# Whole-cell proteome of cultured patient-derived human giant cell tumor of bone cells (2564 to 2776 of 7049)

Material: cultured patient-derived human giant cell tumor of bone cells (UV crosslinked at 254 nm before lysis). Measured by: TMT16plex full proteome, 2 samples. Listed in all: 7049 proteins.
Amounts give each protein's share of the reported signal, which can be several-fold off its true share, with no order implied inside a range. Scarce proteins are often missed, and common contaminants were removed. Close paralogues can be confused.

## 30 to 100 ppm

c-Myc-binding protein (A0A087WV05)
ABCB10
ACADSB
ACBD5
ACTR10
ADD1
AGK
AKAP8
ANAPC4
ANO10
AP3S1
APOL2
ASL
ATP5MJ
ATP6V0A1
ATR
BAG5
BNIP1
BRCC3
BUD23
C16orf62
CAB39
CAMSAP1
CAPZA2
CASK
CCN1
CDK12
CEP290
CEP43
CERT1
CHAF1B
CHUK
CLEC16A
CMPK1
CNOT2
COA7
COG8
COMMD3-BMI1
COX7A2L
CTPS2
CWC27
CYP20A1
DAG1
DCP1A
DCTD
DDA1
DDX55
DFFA
DHPS
DNAJB11
DNAJB12
DNAJC11
DPH2
DPYD
DRAP1
DVL2
Rap guanine nucleotide exchange factor 6 (E9PCH4)
ECT2
EIF4E2
EML2
ENO2
EPB41
ERGIC1
ETHE1
FAHD1
FAM111A
FECH
FER
FERMT1
FLAD1
FOXRED1
GCC1
GDI1
GIPC1
GIT2
GNPNAT1
GOPC
GSTZ1
H2BC1
HADH
HEATR5B
HIP1
HIRIP3
HMBS
HSF1
IGBP1
INPP5F
INTS4
INTS9
IRF2BP2
IRF2BPL
ISCU
ISYNA1
ITCH
JMJD6
KEAP1
KPNA6
LACTB2
LGALS8
LLPH
LRRFIP2
LYSMD2
MAGEA1
MAGEA10
MAP2K2
MAPKAPK3
MFAP1
MGAT2
MICALL1
MME
MMUT
MRPL2
MRPL28
MRPL43
MRPS16
MRRF
MSRA
MTCL2
MYL12A
NADSYN1
NCK1
NF2
NGDN
NRBP1
NXT2
OGFR
PARP14
PDCD6
PDE12
PDE4DIP
PDIA5
PDPK1
PFDN6
PHIP
PIBF1
PIK3R1
PLGRKT
POFUT1
PON2
PPIL2
PPP1R21
PPP2R3A
PPP4C
PQBP1
PRKCD
PRKCI
PSIP1
PTER
RALBP1
RASAL2
RBBP6
RBBP7
RBMXL1
RBPJ
RMDN1
RNPS1
RP2
RPS12
RRP8
RTN3
SAMHD1
SAP30BP
SCAMP1
SDC4
SELENBP1
SFSWAP
SIPA1L1
SLC12A2
SLC25A12
SLC26A2
SLMAP
SMG8
SMN1
SNRNP40
SNRPC
SNRPD3
SNX17
SOS1
SP100
SPAST
SRSF11
STAT2
SUMF2
SYNGR2
SYNRG
TBC1D10A
TBL2
TDRD3
TERF2
TGFBR2
TIMM23
TIPRL
TNS1
TOPBP1
TOR3A
TRAPPC11
UBE2S
UBE4A
UBR2
USP11
USP19
VPS25
VPS33B
VPS36
WDFY1
WWC2
XPC
XPNPEP3
YRDC
YTHDC2
ZC3H7B
ZCCHC8
ZNF281